Title: Large ribosomal subunit protein bL27m (Mrpl27), Mus musculus [Q99N92]

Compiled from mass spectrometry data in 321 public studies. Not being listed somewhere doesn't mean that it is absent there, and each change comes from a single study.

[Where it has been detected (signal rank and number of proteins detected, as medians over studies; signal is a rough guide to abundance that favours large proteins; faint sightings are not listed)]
MIN6 cells: no. 1200 of 8300 (1 study)
intestinal epithelial cells: no. 1600 of 7300 (1 study)
cardiomyocytes: no. 1500 of 5800 (2 studies, 1300 to 1800)
cancer-associated fibroblasts: no. 1500 of 5500 (1 study)
hepatoma cells: no. 1900 of 8600 (1 study)
intestinal crypts: no. 1300 of 4100 (1 study)
GT1-7 cells: no. 1400 of 4200 (1 study)
liver-recruited macrophages: no. 1600 of 4600 (1 study)
small cell lung cancer cells: no. 1800 of 5700 (1 study)
primary myoblasts: no. 1700 of 5000 (2 studies, 1600 to 1800)
heart infarct border zone: no. 1300 of 2900 (1 study)
immortalized bone marrow-derived macrophages: no. 1700 of 4300 (4 studies, 1600 to 2100)
hepatocytes: no. 2100 of 6600 (3 studies, 1100 to 2100)
hematopoietic progenitor cells: no. 2100 of 6600 (1 study)
muscle-tendon junction: no. 1500 of 3400 (1 study)
CGR8 cells: no. 2100 of 6000 (1 study)
Neuro-2a cells: no. 2200 of 6900 (3 studies, 2000 to 3900)
lung adenocarcinoma cells: no. 2000 of 5500 (1 study)
colon epithelial cells: no. 2100 of 5800 (4 studies, 1500 to 2600)
brown adipose tissue: no. 2000 of 5300 (7 studies, 1300 to 2500)
J774A.1 cells: no. 2200 of 5900 (1 study)
Hoxb8 progenitor cells: no. 1900 of 4800 (1 study)
large intestine: no. 2400 of 7300 (1 study)
Hoxb8-derived macrophages: no. 2100 of 5100 (2 studies, 2000 to 2100)
heart left ventricle: no. 2000 of 5000 (3 studies, 1300 to 2800)
IMG microglial cells: no. 2500 of 7700 (2 studies, 2100 to 3000)
small intestine epithelium: no. 2000 of 4900 (1 study)
mixed forebrain culture: no. 1700 of 3300 (1 study)
right ventricle: no. 2000 of 4900 (3 studies, 1300 to 2400)
RAW264.7 cells: no. 2100 of 5300 (3 studies, 1500 to 3500)
C2C12 myotubes: no. 2200 of 5300 (2 studies, 1600 to 2700)
Y1 cells: no. 1800 of 3400 (1 study)
kidney tubules: no. 2300 of 6100 (2 studies, 1900 to 2800)
primary neurons: no. 2900 of 9200 (1 study)
B16-F10 cells: no. 2600 of 7400 (1 study)
intestinal organoids: no. 2200 of 5300 (2 studies, 2000 to 2400)
pluripotent stem cells: no. 2600 of 7000 (1 study)
heart: no. 2100 of 4500 (20 studies, middle half 1800 to 2400)
epididymal white adipose tissue: no. 2300 of 5500 (2 studies, 1400 to 3300)
embryonic fibroblasts: no. 2600 of 6800 (11 studies, middle half 2400 to 3700)
left ventricle: no. 2200 of 4900 (4 studies, 1100 to 2500)
CD4+ T cells: no. 2600 of 6700 (4 studies, 2400 to 3400)
Pfa1 embryonic fibroblasts: no. 1700 of 2800 (1 study)
kidney: no. 2500 of 5900 (16 studies, middle half 1800 to 2900)
fetal liver HSPCs: no. 2000 of 3800 (1 study)
soleus muscle: no. 2300 of 4800 (5 studies, 740 to 3200)
marginal zone B cells: no. 2400 of 4900 (1 study)
splenic marginal zone B cells: no. 2400 of 4900 (1 study)
blastocyst: no. 2400 of 5200 (2 studies, 2100 to 2800)
left atrium: no. 2500 of 5300 (2 studies, 2400 to 2600)
mIMCD-3 cells: no. 2500 of 5100 (2 studies, 2100 to 2800)
right atrium: no. 2600 of 5500 (2 studies, 2600 to 2700)
colon epithelium (Mus musculus with Citrobacter rodentium): no. 2800 of 6300 (1 study)
osteoclasts: no. 2100 of 3500 (1 study)
hippocampal neurons: no. 3200 of 8000 (1 study)
stomach: no. 3100 of 7700 (3 studies, 3000 to 5600)
CD8+ T cells: no. 2900 of 6700 (12 studies, middle half 2200 to 3400)
LM3 cells: no. 2700 of 5800 (1 study)
gastrocnemius muscle: no. 2300 of 4300 (2 studies, 2000 to 2700)
rectus femoris muscle: no. 1900 of 2700 (1 study)
adipose tissue: no. 2900 of 6500 (1 study)
pancreatic cancer cells: no. 3000 of 7100 (1 study)
quadriceps muscle: no. 2500 of 4700 (2 studies, 2000 to 3000)
reprogrammed hepatocytes: no. 2200 of 3800 (1 study)
small intestine: no. 2800 of 6000 (2 studies, 2200 to 3500)
blood progenitor cells: no. 3400 of 8300 (1 study)
colon (Mus musculus with Citrobacter rodentium): no. 2500 of 4700 (1 study)
NIH-3T3 cells: no. 2900 of 5700 (3 studies, 2700 to 3200)
T cells: no. 3300 of 7400 (1 study)
embryonic stem cells: no. 2800 of 5200 (19 studies, middle half 2200 to 3200)
kidney medullary cells: no. 2500 of 4200 (1 study)
macrophages: no. 2900 of 5500 (2 studies, 2100 to 3600)
cultured microglia: no. 3300 of 7000 (1 study)
cortical neurons: no. 3000 of 6000 (5 studies, 2800 to 4300)
BV-2 cells: no. 3100 of 6200 (3 studies, 1700 to 3100)
primary hepatocytes: no. 2800 of 4900 (2 studies, 2300 to 3300)
Th2 cells: no. 3400 of 7200 (2 studies, 2600 to 4100)
preCFU-E bone marrow progenitors: no. 2700 of 4400 (1 study)
anterior presomitic mesoderm: no. 3500 of 7500 (1 study)
skeletal muscle: no. 2600 of 4200 (6 studies, 1100 to 4200)
Hepa 1-6 cells: no. 3200 of 6100 (2 studies, 1400 to 5000)
frontal cortex: no. 3100 of 5400 (2 studies, 2900 to 3200)
BMA3.1A7 cells: no. 3100 of 5500 (1 study)
liver: no. 3100 of 5400 (55 studies, middle half 2600 to 3500)
dorsal root ganglion: no. 3600 of 7600 (2 studies, 2600 to 4600)
Paneth cells: no. 2800 of 4600 (1 study)
embryonic cerebral cortex: no. 3100 of 5300 (1 study)
hippocampus: no. 3400 of 6500 (7 studies, 2700 to 5000)
tenocytes: no. 3300 of 6200 (1 study)
spermatogonia: no. 3300 of 5900 (2 studies, 2400 to 4200)
muscle stem cells: no. 3500 of 6900 (1 study)
round spermatids: no. 3600 of 7000 (1 study)
spinal cord macrophages: no. 4000 of 8400 (1 study)
Paneth cells (Mus musculus with Salmonella enterica): no. 2900 of 4600 (1 study)
subcutaneous adipose tissue: no. 4100 of 8700 (1 study)
ML-1 cells: no. 3700 of 7000 (1 study)
subcutaneous white adipose tissue: no. 3500 of 6100 (1 study)
gonadal adipose tissue: no. 3600 of 6400 (1 study)
cerebral cortex: no. 3700 of 6800 (1 study)
colon: no. 4200 of 8800 (3 studies, 3900 to 4900)
visceral adipose tissue: no. 4200 of 8700 (1 study)
AML12 cells: no. 3400 of 5600 (2 studies, 2200 to 4500)
pancreatic cancer organoids: no. 3200 of 5100 (1 study)
posterior presomitic mesoderm: no. 3900 of 7400 (1 study)
cerebellum: no. 3700 of 6600 (3 studies, 390 to 3900)
striatum: no. 3900 of 7200 (2 studies, 3200 to 4600)
brain: no. 3800 of 6700 (12 studies, middle half 3300 to 4600)
gastric epithelial cells: no. 3000 of 4400 (1 study)
neural retina: no. 3400 of 5300 (1 study)
MEF cells: no. 3300 of 5100 (1 study)
fibroblasts: no. 4200 of 7900 (1 study)
MutuDC cells: no. 3800 of 6400 (1 study)
prefrontal cortex: no. 3700 of 6200 (3 studies, 3300 to 4200)
neural stem cells: no. 3800 of 6500 (2 studies, 2200 to 5500)
intestine: no. 4200 of 7600 (3 studies, 2700 to 4800)
B cells: no. 3800 of 6000 (1 study)
bone marrow: no. 4300 of 7600 (2 studies, 3900 to 4700)
spleen B cells: no. 3600 of 5300 (1 study)
diaphragm: no. 3900 of 6100 (1 study)
podocytes: no. 4300 of 7400 (1 study)
B16 cells: no. 3700 of 5600 (1 study)
activated B cells: no. 4400 of 7800 (2 studies, 4000 to 4800)
somites: no. 4400 of 7500 (1 study)
neuroblastoma tumor: no. 4600 of 8200 (2 studies, 2400 to 6800)
cardiac outflow tract: no. 4000 of 6200 (1 study)
pancreatic islets: no. 4700 of 8500 (2 studies, 3900 to 5500)
lymph node T cells: no. 4300 of 7000 (1 study)
microglia: no. 4400 of 7400 (1 study)
spinal cord: no. 4400 of 6900 (1 study)
spinal cord stem cell cultures: no. 4600 of 7700 (1 study)
head: no. 4000 of 5800 (1 study)
bone marrow-derived macrophages: no. 4300 of 6500 (3 studies, 3000 to 5000)
glomerulus: no. 4600 of 7400 (2 studies, 3400 to 5700)
lung: no. 4900 of 8300 (2 studies, 4200 to 5600)
cytotoxic T cells: no. 4400 of 6700 (2 studies, 4100 to 4700)
spermatocytes: no. 4500 of 7000 (1 study)
bone marrow inflammatory monocytes: no. 4400 of 6700 (1 study)
C2C12 cells: no. 4600 of 7200 (1 study)
mast cells: no. 4400 of 6600 (1 study)
spleen: no. 5100 of 8100 (7 studies, 2400 to 5600)
retina: no. 5000 of 7700 (1 study)
embryo head: no. 4900 of 7400 (1 study)
pancreas: no. 5000 of 7400 (2 studies, 4700 to 5300)
ovary: no. 5200 of 7900 (1 study)
testis: no. 6100 of 9600 (2 studies, 6000 to 6200)
thalamus: no. 5900 of 8800 (1 study)
glomeruli: no. 6400 of 9700 (1 study)

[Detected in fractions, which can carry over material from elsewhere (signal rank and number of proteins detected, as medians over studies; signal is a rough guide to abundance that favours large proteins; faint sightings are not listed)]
liver, mitochondria: no. 430 of 2000 (1 study)
heart, mitochondria: no. 380 of 1300 (1 study)
Engelbreth-Holm-Swarm sarcoma, extracellular matrix: no. 430 of 1600 (1 study)
kidney, nuclear extract: no. 1000 of 7200 (1 study)
brown adipocytes, mitochondria: no. 720 of 3200 (1 study)
heart, decellularized extracellular matrix: no. 780 of 2600 (1 study)
liver, nuclear extract: no. 1500 of 6500 (1 study)
brain microvessels, microvascular fragments: no. 1800 of 9100 (1 study)
embryonic stem cells, nucleus: no. 1700 of 6700 (1 study)

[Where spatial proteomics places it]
mitochondrion: liver, E14TG2a cells

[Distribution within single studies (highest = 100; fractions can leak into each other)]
left ventricle 100, right ventricle 74, right atrium 23, left atrium 20
blastocyst 100, late 1-cell embryo 71, late 2-cell embryo 70, 8-cell embryo 67, down to morula 48
BV-2 cells 100, cultured microglia 21, microglia 9
kidney 100, liver 97, brain 54
heart 100, small intestine 45, large intestine 43, brain 42, down to bone marrow 21
fractions of 4T1 cells: motile vesicles 100, blebbisomes 64, 2800 g pellet 34, large extracellular vesicles 7

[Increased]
primary B cells from mouse lymph nodes; activated vs naive: 2× (n=3)
B cells purified from lymph nodes of adult C57BL/6 mice; anti-CD40 + IL-4 (40 h) vs naive: 2.5× (n=3)
B cells purified from lymph nodes of adult C57BL/6 mice; anti-IgM (40 h) vs naive: 2× (n=3)
B cells purified from lymph nodes of adult C57BL/6 mice; anti-IgM + anti-CD40 (40 h) vs naive: 2× (n=3)
B cells purified from lymph nodes of adult C57BL/6 mice; anti-IgM + anti-CD40 + IL-4 (40 h) vs naive: 2.3× (n=3)
B cells purified from lymph nodes of adult C57BL/6 mice; anti-IgM + IL-4 (40 h) vs naive: 2.6× (n=3)
biceps femoris muscle of young mice; voluntary wheel running vs sedentary, male mice at ZT4: 1.7× (n=3)
membrane fraction of bone marrow cells from INR leukemic mice co-cultured with bone marrow endothelial cells; Compound 27 Elovl1 inhibitor (7 days) vs vehicle: 2.9× (n=3)
primary CD4+ T cells from mice transduced with an empty vector; CD3/CD28 activation for 48 h vs non-stimulated, empty vector: 1.7× (n=4)
CD8+ T cells from wild-type mice; CD3/CD28 stimulation for 48 h vs not stimulated, Foxk1 knockout: 2× (n=4)
decellularized extracellular matrix of colon from mice; DSS colitis day 80 vs healthy: 10× (n=5)
mouse embryonic fibroblasts and early iPSC colonies during reprogramming with Yamanaka factors; CYLD-deficient vs wild-type, day 4 of reprogramming: 1.6× (n=3)
mouse E14Tg2a embryonic stem cells; epiblast-like stem cells (72 h) vs 2iL ground state: 1.6× (n=3)
gastrocnemius muscle of adult male mice; COX10 knockout vs wild type: 4.6× (n=3)
mouse embryonic stem cell-derived gastruloids; 120 h vs 0 h: 1.6× (n=3)
heart of young mice; cardiac-specific Cox10 knockout vs wild type: 1.4× (n=5)
Percoll-purified mitochondria from hearts of mice; Lrpprc knockout vs control: 2.9× (n=3)
Percoll-purified mitochondria from hearts of mice; Lrpprc knockout vs control at 7 weeks of age: 1.9× (n=4)
cultured mouse keratinocytes co-cultured with dermal fibroblasts; Foxn1 overexpression vs GFP control, both in hypoxia: 1.6×
kidney of C57BL/6J mice; 4 weeks vs 1 week of age: 1.6× (n=10)
liver of C57BL/6J mice; 4 weeks vs 1 week of age: 1.7× (n=10)
liver of mice; liver-specific Lonp1 knockout vs wild type: 4.6× (n=3)
primary hepatocytes isolated from liver of adult male C57BL/6NTac mice and 2D-cultured vs liver of adult male C57BL/6NTac mice; 24 h 2D culture of primary hepatocytes vs whole liver: 2.7× (n=8)
sorted male germ cells from mouse testis; early diplotene vs late pachytene spermatocytes: 1.8× (n=3)
subcutaneous white adipose tissue of male C57BL/6J mice; cold (5 °C) vs thermoneutral (30 °C), 3 weeks: 3.4× (n=5)

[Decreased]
primary B cells from mouse lymph nodes; MYCi361 vs untreated, both activated: 2.3× (n=3)
brown adipose tissue of adult mice; germline Ucp1 knockout vs wild type: 1.4× (n=8)
interscapular brown adipose tissue of mice; high-fat diet vs normal chow diet: 1.4× (n=4)
C2C12 mouse myotubes; sorafenib vs DMSO: quantified only in DMSO control (n=3)
in vitro activated cytotoxic T lymphocytes from mouse, maintained in IL-2; Usp30 knockout vs wild type, IL-2 maintained: 13× (n=4)
in vitro activated cytotoxic T lymphocytes from mouse, maintained in IL-2; Usp30 knockout vs wild type, both restimulated with anti-CD3 for 4.5 h: 6.6× (n=4)
in vitro activated cytotoxic T lymphocytes from mouse, maintained in IL-2; Usp30 knockout vs wild type, both restimulated with anti-CD3 for 4.5 h plus cycloheximide: 6.5× (n=4)
mouse E14 embryonic stem cells; mTOR inhibitor (48 h) vs untreated: 1.6× (n=3)
ultrapure mitochondria isolated from hearts of 17-week-old mice; Ssbp1 knockout vs control: 2.1× (n=5)
Percoll-purified mitochondria from hearts of mice; Polrmt knockout vs control: quantified only in Polrmt control (n=9)
Percoll-purified mitochondria from hearts of mice; Twnk knockout vs control: quantified only in Twnk control (n=3)
hearts of adult C57BL/6J mice; Alpk3 W1538X mutant (control AAV9) vs wild type: 1.5× (n=5)
NP-40 soluble fraction of left ventricles of 14-17 week old mice; Rbm20 R636Q knock-in vs wild type: 1.5× (n=6)
left ventricular heart tissue of mice with cardiomyocyte-selective Rhot1/2 deletion or controls; cardiomyocyte Rhot1/2 knockout vs control, at 4 weeks of age: 1.3× (n=6)
kidney of adult male C57BL/6 mice; sepsis-associated acute kidney injury vs sepsis without kidney injury, both 24 h after LPS: 5× (n=6)
liver tissue of adult male C57BL/6N mice on a chow diet; IMT vs vehicle, both on a chow diet: 7.7× (n=3)
liver tissue of adult male C57BL/6N mice on a high-fat diet; IMT vs vehicle, both on a high-fat diet: 6.9× (n=3)
quiescent primary lung fibroblasts from mice, grown to confluence in culture; 32 °C vs 37 °C, both in 350 mOsm/l medium: 1.3× (n=2)
cultured primary mouse mast cells; IgE, IL-4 and IL-33 vs untreated: 1.6× (n=4)
skeletal muscle of C57BL/6N mice; CAG-TFAM overexpression vs control: 4.6× (n=4)
in vitro polarised CD4+ T cells from spleen and lymph nodes of mice; HDAC1 knockout vs wild type, under classical Th2 polarisation: 1.4× (n=4)

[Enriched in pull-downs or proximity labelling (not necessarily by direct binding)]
EU-RNA click-chemistry pull-downs from mouse embryonic stem cells; EU-labelled vs no-EU control, 6 h of NANOG degradation: quantified only in EU 6 h (n=3)

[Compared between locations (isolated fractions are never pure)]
extracellular vesicles from mouse 4T1 breast cancer cells; MoVes vs small EVs: quantified only in MoVes (n=3)
extracellular vesicles from mouse 4T1 breast cancer cells; MoVes vs large EVs: 12× higher (n=3)
Mus musculus; dorsal spinal cord vs dorsal root ganglia: 1.7× higher (n=6)
Mus musculus; kidney vs brain: 1.8× higher (n=2)
Mus musculus nuclear extract; kidney vs liver, ZT4: 1.7× higher (n=3)
Mus musculus nuclear extract; kidney vs liver, ZT7: 1.5× higher (n=3)
heart tissue of mice; left atrium vs left ventricle: 5× lower (n=3)
Mus musculus; liver vs brain: 1.8× higher (n=2)
Mus musculus nuclear extract; lung vs liver, ZT7: 3.1× lower (n=3)
Mus musculus nuclear extract; lung vs liver, ZT10: 4.9× lower (n=3)
mouse neural stem cells; nucleus vs whole cell input: 1.8× higher (n=4)
mouse neural stem cells; nucleus vs cytosol: 1.5× higher (n=4)
heart tissue of mice; right atrium vs right ventricle: 3.2× lower (n=3)